CHLRE_12g492350v5 Uncharacterized protein in Chlamydomonas reinhardtii

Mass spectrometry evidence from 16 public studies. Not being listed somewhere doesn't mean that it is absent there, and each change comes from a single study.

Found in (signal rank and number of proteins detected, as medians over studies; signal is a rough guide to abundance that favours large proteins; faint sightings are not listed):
- cultured cells	rank 1200 of 2800 (13 studies, middle half 1100 to 1300)

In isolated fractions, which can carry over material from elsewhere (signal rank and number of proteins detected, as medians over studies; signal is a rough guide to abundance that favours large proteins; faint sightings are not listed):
- thylakoids, BN-PAGE gel region	rank 170 of 820 (1 study)
- cultured cells, thylakoid membranes	rank 300 of 1300 (1 study)

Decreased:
- high light for 24 h vs normal light — Chlamydomonas reinhardtii cells grown photoautotrophically in TP medium (strains CC-124, CC-125 and CC-4375 IFT46::YFP) — 1.9× (n=12)
- very low CO2 (24 h) vs high CO2, in wild type — Chlamydomonas reinhardtii CC-4349 cells grown photoautotrophically — 2.1× (n=6)
- very low CO2 (24 h) vs high CO2, in CP12 deletion mutant — Chlamydomonas reinhardtii CC-4349 cells grown photoautotrophically — 2.1× (n=6)

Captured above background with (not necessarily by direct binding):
- uL5c-HA pull-down vs untagged control, both after 15 min at 40 °C — anti-HA pull-downs of plastid ribosomes (uL5c-HA) from Chlamydomonas reinhardtii CC-1690 cells vs anti-HA pull-downs from Chlamydomonas reinhardtii CC-1690 cells without HA-tagged protein — 8.9× (n=3)